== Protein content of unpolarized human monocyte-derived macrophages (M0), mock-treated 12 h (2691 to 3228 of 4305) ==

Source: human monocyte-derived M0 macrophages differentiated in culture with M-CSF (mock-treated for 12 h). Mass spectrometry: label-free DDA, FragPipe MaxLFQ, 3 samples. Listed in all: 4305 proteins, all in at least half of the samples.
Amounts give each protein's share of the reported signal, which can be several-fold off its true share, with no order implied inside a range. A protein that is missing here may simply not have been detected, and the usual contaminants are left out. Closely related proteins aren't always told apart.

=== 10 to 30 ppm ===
AAK1
ABCB8
ABCC1
ACAD8
ADAM17
ADAM8
ADAM9
ADD1
ADD3
ADGRE2
ADI1
ADPRH
AGO2
AGPAT1
AGPAT5
AK3
ALAD
ALDH18A1
ALDH1L2
ALDH7A1
ALOX15B
ANKHD1
AOAH
AP1G2
APBB1IP
APOBEC3C
ARAF
ARHGAP15
ARHGAP18
ARHGAP9
ARHGEF11
ARHGEF18
ARIH1
ARMH3
ARRDC1
ASL
ASMTL
ATAD1
ATL2
ATP2C1
ATP6V0A2
ATP9B
ATRN
BABAM2
BCAS2
BCCIP
BDH1
BLOC1S3
BMP2K
BNIP1
BOP1
BPHL
BRIX1
BRK1
CALCOCO2
CAMSAP1
CARD19
CARM1
CASK
CASP4
CASP6
CBL
CC2D1B
CCDC124
CCDC50
CCDC6
CCDC90B
CCNYL1
CCR1
CCZ1B
CD55
CDC42BPB
CDK11B
CELF1
CELF2
CHMP1A
CHTOP
CIRBP
CLASP2
CLCN5
CLIC2
CLMN
CLPTM1L
CLU
CNOT6L
COMMD1
COMMD7
COMMD8
COMMD9
COPG2
COPS7A
CPD
CPNE2
CPQ
CRELD1
CRLF3
CRYZL1
CSTF1
CSTF2
CTNNA1
CUL1
CWC15
CWC27
CXCR4
CYP2S1
CYTH1
DAG1
DBR1
DCK
DCPS
DCTN5
DCUN1D1
DDX18
DDX27
DECR2
DENND10
DHCR7
DHRS7B
DHX38
DLGAP4
DNAJA3
DNAJC1
DNAJC7
DNTTIP2
DOCK10
DOCK5
DOK2
DRAP1
DRG2
DSP
DTX3L
DYNLL2
DYNLRB1
DYNLT1
ECI2
EEF1E1
EFL1
EIF2B2
EIF4G3
ELP1
EMC6
EML2
EPB41
ERGIC2
ETV6
EXOC2
EXOC5
EXOC8
EXOSC7
FAHD2A
FAM91A1
FARSA
FARSB
FBXW11
FGD2
FGD3
FIBP
FKBP9
FMR1
FNDC3B
FSCN1
FUBP3
GABARAPL2
GAK
GAR1
GBF1
GCSH
GFUS
GIGYF2
GLIPR1
GLRX5
GNPAT
GOLGA3
GOLGA5
GOLPH3
GP9
GPR107
GPR108
GPR137B
GPR84
GPRIN3
GRK2
GRK6
GSAP
GSK3B
GTF2F1
HACD2
HCCS
HCFC1
HDAC6
HFE
HIDE1
HINT2
HMGB3
HNRNPLL
HPS6
HSBP1
HSDL1
HSPA13
HTRA1
IFI35
IFNGR1
IK
IKBKB
INPP4A
INPP5K
IPO9
IRF2BP2
ISOC1
ISOC2
ITPRID2
ITSN1
JAML
JPT1
KIAA0513
KIF2A
KRR1
LARP4B
LARS2
LDAH
LGALS3BP
LIMD1
LLPH
LMAN2L
LPGAT1
LRCH3
LRCH4
LRMDA
LSM2
LST1
LUC7L3
LUZP1
LYPLA1
LZIC
MAGED2
MAIP1
MAN1A1
MAN2B2
MAPK13
MARK2
MCEMP1
ME3
MFAP1
MFSD10
MIEN1
MITF
MLKL
MON1B
MPHOSPH10
MPST
MRAS
MRC1
MRE11
MRI1
MRPL1
MRPL19
MRPL22
MRPL3
MRPL38
MRPL39
MRPL44
MRPL48
MRPS18B
MRPS27
MRPS30
MRPS31
MRPS35
MRTO4
MT-ND4
MTFR1L
MTHFD2
MTHFR
MTOR
MTREX
MYBBP1A
MYG1
MYO18A
NADK2
NBAS
NCBP1
NCOA7
NDRG3
NDUFB7
NDUFS5
NEMF
NFKB2
NHSL2
NIF3L1
NIT2
NME3
NMNAT1
NOC2L
NOL6
NOL7
NQO1
NQO2
NRBF2
NRM
NT5DC1
NUDT21
NUDT3
NUFIP2
NUP153
NUP205
NUP214
NUP98
ODR4
OGT
OSBPL1A
OSBPL3
OSBPL9
OSCAR
OTULIN
OXA1L
PADI2
PAK1
PAPSS2
PARL
PARP10
PARP12
PARP9
PATL1
PBXIP1
PCNA
PCNP
PDCD4
PDK3
PDPK1
PEF1
PES1
PEX16
PEX3
PGGT1B
PGP
PHGDH
PIP4P2
PIP5K1C
PLAA
PLCB3
PLEKHA2
PLPBP
PMVK
POLDIP3
POLR2A
POTEF
PPFIBP2
PPID
PPM1F
PPP1R21
PPP4C
PPP5C
PPP6R1
PPP6R2
PRKACB
PRKAG1
PRKRA
PRPF31
PRPF38B
PRPF4
PRTN3
PSD3
PTGR3
PTGS1
PTPN11
PXN
QKI
RAB12
RAB2B
RAB33B
RAB6D
RABEP1
RAD21
RAP1GDS1
RBM17
RBM28
RBMXL1
RDH14
RETREG1
RETREG2
RFT1
RHBDF2
RHOC
RING1
RIOX1
RIPK1
RIPK2
RNASEH2C
RNF114
RNMT
ROGDI
ROMO1
RPE
RRAGD
RRP12
RRS1
RTCA
SAFB2
SART1
SCAF4
SCD
SDC2
SDSL
SELENOH
SELENON
SELPLG
SEPHS1
SEPTIN10
SERF2
SERPINB10
SERPINB9
SF3A2
SGTA
SH3PXD2B
SIGMAR1
SIRPB1
SLC12A7
SLC18B1
SLC1A4
SLC25A19
SLC25A29
SLC25A40
SLC2A6
SLC2A9
SLC33A1
SLC35E1
SLC39A10
SLC43A3
SLC4A1AP
SLC5A3
SLC66A3
SLC6A6
SLC9A6
SLFN5
SLTM
SMAP1
SMARCA5
SMARCD2
SMC3
SMPD2
SNTB2
SNW1
SNX29
SPART
SPATA13
SPRYD7
SPTLC2
SREK1
SRM
ST3GAL1
STAG2
STAM2
STAT6
STING1
STK11IP
STK26
STUB1
STX10
STX18
SULT1C2
SURF1
SURF6
SYNE1
TANGO2
TBC1D22A
TBC1D23
TBC1D5
TBCE
TBK1
TBL1XR1
TCEAL3
TDP2
TGFBI
THEM6
THOC1
THOP1
TIA1
TIMM29
TLR2
TMEM120A
TMEM126A
TMEM245
TMEM50A
TMPPE
TMUB1
TNFRSF14
TOR2A
TP53RK
TPRG1L
TPRKB
TRADD
TRAPPC11
TRAPPC13
TRAPPC5
TRAPPC8
TRAPPC9
TREM2
TRIM3
TRIM4
TRIM65
TRIOBP
TRIP10
TRMT10C
TRMT112
TRPV4
TSPAN4
TTYH2
TUBA3E
TUBB1
TXLNA
TXNDC9
UBA7
UBE2J1
UBTF
UCK1
UGDH
UMPS
UNC13D
USP24
USP47
USP8
UXS1
VIPAS39
VMP1
VPS28
VPS53
VSIR
VTI1A
VWA8
WDR44
WDR82
WIPI1
XPO7
YY1
ZC3H14
ZFYVE26
ZNF638
ZW10
ZZEF1